Ubiquitin-conjugating enzyme spm2 (spm2), Schizosaccharomyces pombe [O74983]

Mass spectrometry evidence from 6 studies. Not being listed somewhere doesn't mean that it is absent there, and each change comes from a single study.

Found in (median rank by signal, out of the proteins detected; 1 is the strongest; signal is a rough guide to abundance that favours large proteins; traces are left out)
• cultured cells  #920 of 1800 (4 studies, 650 to 1100)

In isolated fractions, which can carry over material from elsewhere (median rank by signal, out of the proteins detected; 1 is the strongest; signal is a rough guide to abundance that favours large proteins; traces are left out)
• cultured cells, culture medium  #450 of 2800 (1 study)

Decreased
• Schizosaccharomyces pombe whole-cell lysates | phosphate-free medium for 24 h vs before starvation | 1.7-fold